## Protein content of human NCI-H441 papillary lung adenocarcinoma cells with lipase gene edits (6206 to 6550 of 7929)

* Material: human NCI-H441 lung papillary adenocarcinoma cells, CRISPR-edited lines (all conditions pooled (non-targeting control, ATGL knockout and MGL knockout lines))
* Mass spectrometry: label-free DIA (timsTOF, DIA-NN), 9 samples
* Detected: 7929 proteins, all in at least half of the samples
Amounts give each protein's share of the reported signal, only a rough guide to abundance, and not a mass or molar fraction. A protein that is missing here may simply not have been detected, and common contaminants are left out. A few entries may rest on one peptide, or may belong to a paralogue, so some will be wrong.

| gene name | abundance (ppm) | found in |
| --- | --- | --- |
| UBE2J1 | 9.6 | 9/9 |
| REPS2 | 9.6 | 9/9 |
| REPIN1 | 9.6 | 9/9 |
| LENG9 | 9.6 | 7/9 |
| RAPGEF1 | 9.5 | 9/9 |
| CYHR1 | 9.5 | 9/9 |
| TBC1D7 | 9.5 | 9/9 |
| CHPF2 | 9.5 | 8/9 |
| NOL4L | 9.5 | 8/9 |
| ARHGAP42 | 9.5 | 9/9 |
| ZNF362 | 9.5 | 9/9 |
| EXT2 | 9.5 | 9/9 |
| MAPK8IP3 | 9.5 | 9/9 |
| TMEM9B | 9.5 | 9/9 |
| FANCG | 9.5 | 9/9 |
| HABP2 | 9.5 | 8/9 |
| CCDC167 | 9.5 | 7/9 |
| AGGF1 | 9.5 | 9/9 |
| ICE2 | 9.5 | 8/9 |
| SHB | 9.5 | 9/9 |
| ADGRG6 | 9.5 | 9/9 |
| RAD9A | 9.4 | 9/9 |
| DGKZ | 9.4 | 9/9 |
| SLU7 | 9.4 | 9/9 |
| SPPL2B | 9.4 | 8/9 |
| FBXW9 | 9.4 | 9/9 |
| POGLUT2 | 9.4 | 8/9 |
| KLHL12 | 9.4 | 8/9 |
| DDIT4 | 9.4 | 9/9 |
| JMJD1C | 9.4 | 9/9 |
| HAUS6 | 9.4 | 9/9 |
| SORBS3 | 9.4 | 9/9 |
| USP36 | 9.4 | 9/9 |
| KIF21A | 9.4 | 9/9 |
| EIF4ENIF1 | 9.4 | 9/9 |
| TDG | 9.4 | 9/9 |
| CINP | 9.4 | 8/9 |
| TECPR1 | 9.4 | 9/9 |
| STEAP1 | 9.4 | 9/9 |
| MIB1 | 9.4 | 9/9 |
| PANK2 | 9.4 | 9/9 |
| APC | 9.4 | 8/9 |
| SREBF1 | 9.4 | 9/9 |
| SCAP | 9.4 | 9/9 |
| MIS18BP1 | 9.4 | 9/9 |
| UEVLD | 9.4 | 9/9 |
| PKMYT1 | 9.4 | 8/9 |
| CTSH | 9.3 | 9/9 |
| CLK2 | 9.3 | 9/9 |
| GIT2 | 9.3 | 9/9 |
| ZNRF1 | 9.3 | 9/9 |
| MAP2 | 9.3 | 8/9 |
| FLNC | 9.3 | 7/9 |
| RUBCN | 9.3 | 8/9 |
| CCDC91 | 9.3 | 9/9 |
| GEMIN6 | 9.3 | 9/9 |
| MCRS1 | 9.3 | 9/9 |
| AFAP1 | 9.3 | 9/9 |
| SLC1A1 | 9.3 | 9/9 |
| DOCK11 | 9.3 | 9/9 |
| CEP104 | 9.3 | 8/9 |
| DVL3 | 9.3 | 8/9 |
| CBLB | 9.3 | 9/9 |
| NSRP1 | 9.2 | 9/9 |
| SLC27A5 | 9.2 | 6/9 |
| ACYP2 | 9.2 | 8/9 |
| ALAS1 | 9.2 | 9/9 |
| SLC35F6 | 9.2 | 9/9 |
| RAB19 | 9.2 | 9/9 |
| ZSCAN18 | 9.2 | 8/9 |
| STXBP4 | 9.2 | 9/9 |
| CDK16 | 9.1 | 9/9 |
| EFNB2 | 9.1 | 9/9 |
| PNPLA4 | 9.1 | 9/9 |
| C19orf12 | 9.1 | 8/9 |
| LTV1 | 9.1 | 9/9 |
| TMPPE | 9.1 | 8/9 |
| NARF | 9.1 | 9/9 |
| POLR1H | 9.1 | 9/9 |
| INO80 | 9.1 | 9/9 |
| EEF1AKMT4 | 9.1 | 9/9 |
| TYW1 | 9.1 | 9/9 |
| ASXL2 | 9.1 | 9/9 |
| ALKBH3 | 9.1 | 9/9 |
| PGGHG | 9.1 | 9/9 |
| NUFIP1 | 9.1 | 9/9 |
| TUBGCP6 | 9.1 | 9/9 |
| PSRC1 | 9.1 | 8/9 |
| C14orf119 | 9.1 | 8/9 |
| COL6A2 | 9.1 | 9/9 |
| GPA33 | 9.1 | 8/9 |
| PTPRH | 9.1 | 9/9 |
| KAT6A | 9.1 | 9/9 |
| PSMG4 | 9.1 | 9/9 |
| DAAM1 | 9.1 | 9/9 |
| PLBD1 | 9.1 | 9/9 |
| NOL8 | 9.1 | 9/9 |
| ARAP2 | 9.1 | 9/9 |
| CRADD | 9 | 9/9 |
| DDI1 | 9 | 8/9 |
| MUS81 | 9 | 9/9 |
| DOCK10 | 9 | 8/9 |
| CENPO | 9 | 9/9 |
| RPUSD2 | 9 | 9/9 |
| OTUD7B | 9 | 9/9 |
| NTAQ1 | 9 | 9/9 |
| SPECC1 | 9 | 9/9 |
| BTBD9 | 9 | 9/9 |
| TOPBP1 | 9 | 9/9 |
| ALPG | 9 | 9/9 |
| FAS | 9 | 9/9 |
| BCL7B | 9 | 9/9 |
| CTF1 | 9 | 9/9 |
| ATF2 | 9 | 9/9 |
| FAM185A | 9 | 7/9 |
| MYOM1 | 9 | 7/9 |
| NFATC1 | 9 | 8/9 |
| SCRN3 | 9 | 9/9 |
| MAZ | 9 | 9/9 |
| ADAT1 | 9 | 9/9 |
| TBL1X | 9 | 9/9 |
| REL | 9 | 9/9 |
| MIF4GD | 9 | 9/9 |
| TMEM238 | 9 | 6/9 |
| SRSF8 | 9 | 9/9 |
| SMIM7 | 8.9 | 9/9 |
| TMEM94 | 8.9 | 9/9 |
| MTO1 | 8.9 | 9/9 |
| MPPE1 | 8.9 | 8/9 |
| CEP20 | 8.9 | 9/9 |
| ASB3 | 8.9 | 9/9 |
| SP110 | 8.9 | 9/9 |
| TANGO2 | 8.9 | 8/9 |
| LUM | 8.9 | 9/9 |
| FAM241B | 8.9 | 9/9 |
| BUB1 | 8.9 | 9/9 |
| PIP4K2B | 8.9 | 9/9 |
| OFD1 | 8.9 | 9/9 |
| MTRR | 8.9 | 9/9 |
| MBTPS1 | 8.9 | 9/9 |
| KANSL3 | 8.9 | 9/9 |
| CCND1 | 8.9 | 9/9 |
| ERCC4 | 8.9 | 9/9 |
| RELB | 8.9 | 9/9 |
| TMEM59 | 8.9 | 9/9 |
| SATB2 | 8.9 | 8/9 |
| ERF | 8.9 | 9/9 |
| COMMD7 | 8.9 | 9/9 |
| ANKRD11 | 8.8 | 9/9 |
| CLIC6/CLIC5 | 8.8 | 5/9 |
| KLF13 | 8.8 | 9/9 |
| MBOAT1 | 8.8 | 9/9 |
| RINL | 8.8 | 9/9 |
| MYO10 | 8.8 | 9/9 |
| WRN | 8.8 | 9/9 |
| ZFY/ZFX | 8.8 | 9/9 |
| SIK3 | 8.8 | 8/9 |
| MTMR9 | 8.8 | 9/9 |
| SPOP | 8.8 | 8/9 |
| MT1F | 8.8 | 9/9 |
| TNK1 | 8.8 | 9/9 |
| RNF41 | 8.8 | 9/9 |
| MASTL | 8.8 | 9/9 |
| PDK2 | 8.8 | 8/9 |
| BRWD1 | 8.8 | 9/9 |
| NOVA1 | 8.8 | 9/9 |
| EPHB3 | 8.8 | 9/9 |
| ZBTB7B | 8.8 | 8/9 |
| CENPT | 8.8 | 9/9 |
| TRIM3 | 8.8 | 9/9 |
| SP1 | 8.7 | 9/9 |
| HAUS8 | 8.7 | 9/9 |
| TMEM62 | 8.7 | 8/9 |
| RAD18 | 8.7 | 8/9 |
| JADE1 | 8.7 | 9/9 |
| IL4R | 8.7 | 8/9 |
| PRR14L | 8.7 | 9/9 |
| HSCB | 8.7 | 9/9 |
| LY96 | 8.7 | 9/9 |
| ORC1 | 8.7 | 9/9 |
| CPE | 8.7 | 9/9 |
| ST3GAL5 | 8.7 | 8/9 |
| ABITRAM | 8.7 | 8/9 |
| HPS5 | 8.7 | 9/9 |
| RAB20 | 8.7 | 8/9 |
| IPO13 | 8.7 | 9/9 |
| SLC17A5 | 8.7 | 8/9 |
| PLEKHG3 | 8.7 | 8/9 |
| PEX10 | 8.7 | 9/9 |
| IFT20 | 8.7 | 9/9 |
| PPP1R13B | 8.7 | 9/9 |
| NBEA | 8.7 | 7/9 |
| RHOB | 8.7 | 9/9 |
| BEND3 | 8.7 | 9/9 |
| RAB40C | 8.6 | 9/9 |
| ANAPC2 | 8.6 | 9/9 |
| RNF25 | 8.6 | 9/9 |
| MIGA1 | 8.6 | 9/9 |
| TAF5L | 8.6 | 9/9 |
| KIF3A | 8.6 | 9/9 |
| ZHX1 | 8.6 | 9/9 |
| MRPS18C | 8.6 | 9/9 |
| PLEKHS1 | 8.6 | 9/9 |
| RBM45 | 8.6 | 9/9 |
| SNX11 | 8.6 | 8/9 |
| MAPK11 | 8.6 | 9/9 |
| CHCHD5 | 8.6 | 8/9 |
| CCNL1 | 8.6 | 9/9 |
| PLSCR4 | 8.6 | 9/9 |
| BLZF1 | 8.6 | 9/9 |
| TBP | 8.6 | 9/9 |
| RIPK3 | 8.6 | 9/9 |
| TNFRSF12A | 8.6 | 7/9 |
| PRELID2 | 8.5 | 9/9 |
| WDR59 | 8.5 | 9/9 |
| CSNK1G2 | 8.5 | 9/9 |
| WBP4 | 8.5 | 8/9 |
| THAP11 | 8.5 | 8/9 |
| CD99L2 | 8.5 | 9/9 |
| RGL3 | 8.5 | 8/9 |
| USP6NL | 8.5 | 7/9 |
| RAB3A | 8.5 | 9/9 |
| ARHGAP11A | 8.5 | 8/9 |
| ARHGEF3 | 8.5 | 8/9 |
| MYO9A | 8.5 | 9/9 |
| PDZD8 | 8.5 | 9/9 |
| FAAP20 | 8.5 | 9/9 |
| FGFBP1 | 8.5 | 9/9 |
| TDRD3 | 8.5 | 9/9 |
| PNMA2 | 8.4 | 8/9 |
| PHLDB1 | 8.4 | 9/9 |
| RASA2 | 8.4 | 9/9 |
| ING3 | 8.4 | 9/9 |
| BTG3 | 8.4 | 9/9 |
| NSMAF | 8.4 | 9/9 |
| FASTKD1 | 8.4 | 8/9 |
| WDTC1 | 8.4 | 9/9 |
| TTF2 | 8.4 | 9/9 |
| ALKBH1 | 8.4 | 9/9 |
| PET100 | 8.4 | 9/9 |
| ABL2 | 8.4 | 9/9 |
| TARBP1 | 8.4 | 9/9 |
| PARP10 | 8.4 | 9/9 |
| KBTBD2 | 8.4 | 9/9 |
| USP3 | 8.4 | 9/9 |
| ZNF516 | 8.4 | 8/9 |
| TARS3 | 8.4 | 8/9 |
| SLC35B3 | 8.4 | 9/9 |
| DMXL2 | 8.4 | 9/9 |
| FKBP14 | 8.4 | 9/9 |
| IRF9 | 8.4 | 9/9 |
| PARP12 | 8.4 | 9/9 |
| RAD51D | 8.4 | 9/9 |
| NR2C2 | 8.4 | 9/9 |
| SKA2 | 8.3 | 9/9 |
| WDR7 | 8.3 | 9/9 |
| ECD | 8.3 | 9/9 |
| ARID4A | 8.3 | 9/9 |
| STXBP1 | 8.3 | 9/9 |
| COA1 | 8.3 | 9/9 |
| GPSM1 | 8.3 | 9/9 |
| MAP7D3 | 8.3 | 9/9 |
| ASXL1 | 8.3 | 8/9 |
| FKRP | 8.3 | 9/9 |
| EXTL3 | 8.3 | 9/9 |
| C1orf43 | 8.3 | 9/9 |
| SAMD4A | 8.3 | 9/9 |
| CNTNAP1 | 8.3 | 9/9 |
| B3GNTL1 | 8.3 | 8/9 |
| USP42 | 8.3 | 9/9 |
| SP2 | 8.3 | 9/9 |
| NKIRAS2 | 8.3 | 9/9 |
| XYLB | 8.3 | 9/9 |
| GALNT14 | 8.3 | 9/9 |
| PLEKHA2 | 8.3 | 8/9 |
| COX11 | 8.3 | 9/9 |
| CUEDC2 | 8.3 | 9/9 |
| STEAP2 | 8.3 | 9/9 |
| LCMT2 | 8.3 | 9/9 |
| SGK3 | 8.2 | 9/9 |
| AMZ2 | 8.2 | 9/9 |
| ARSB | 8.2 | 9/9 |
| KMT2D | 8.2 | 9/9 |
| GORAB | 8.2 | 9/9 |
| FBXO30 | 8.2 | 9/9 |
| SLC38A1 | 8.2 | 8/9 |
| KLHL11 | 8.2 | 9/9 |
| LENG1 | 8.2 | 9/9 |
| SUOX | 8.2 | 6/9 |
| SENP1 | 8.2 | 9/9 |
| GTF2H1 | 8.2 | 9/9 |
| PRELID3B | 8.2 | 8/9 |
| ZBTB43 | 8.2 | 8/9 |
| SUV39H1 | 8.2 | 9/9 |
| ACD | 8.2 | 8/9 |
| GEN1 | 8.1 | 8/9 |
| STRA6 | 8.1 | 9/9 |
| DCAF5 | 8.1 | 8/9 |
| SGMS1 | 8.1 | 8/9 |
| CMC1 | 8.1 | 9/9 |
| CYB561 | 8.1 | 9/9 |
| SPIRE1 | 8.1 | 9/9 |
| CTSO | 8.1 | 9/9 |
| TSEN2 | 8.1 | 9/9 |
| TPRG1L | 8.1 | 9/9 |
| TGIF1 | 8.1 | 9/9 |
| MAP3K11 | 8.1 | 9/9 |
| TOP3B | 8.1 | 8/9 |
| CCDC28A | 8.1 | 9/9 |
| SKA1 | 8.1 | 8/9 |
| BMI1 | 8.1 | 9/9 |
| SNX19 | 8.1 | 8/9 |
| ZC3H8 | 8.1 | 8/9 |
| FERRY3 | 8.1 | 7/9 |
| CUL9 | 8.1 | 9/9 |
| SLC27A3 | 8.1 | 9/9 |
| EIF2AK3 | 8.1 | 9/9 |
| ISCA1 | 8.1 | 9/9 |
| IRF6 | 8.1 | 9/9 |
| TMEM106C | 8.1 | 9/9 |
| YJU2 | 8 | 9/9 |
| FLCN | 8 | 9/9 |
| PARP16 | 8 | 9/9 |
| MINK1 | 8 | 9/9 |
| TTF1 | 8 | 8/9 |
| CNPY4 | 8 | 8/9 |
| DENND2D | 8 | 8/9 |
| ETS1 | 8 | 9/9 |
| DUS1L | 8 | 9/9 |
| MRPL52 | 8 | 8/9 |
| MRNIP | 8 | 9/9 |
| FOXP4 | 8 | 9/9 |
| ARHGAP21 | 8 | 9/9 |
| TGFBRAP1 | 8 | 9/9 |
| ZNF644 | 8 | 8/9 |
| SDE2 | 8 | 9/9 |
| TOMM40L | 8 | 8/9 |
| STMN3 | 8 | 9/9 |
| CEP68 | 8 | 9/9 |
| STK32C | 8 | 9/9 |
| SDR39U1 | 8 | 9/9 |
| TXNDC16 | 8 | 9/9 |
| GID4 | 8 | 8/9 |
| LIFR | 8 | 9/9 |
| TRIM65 | 8 | 9/9 |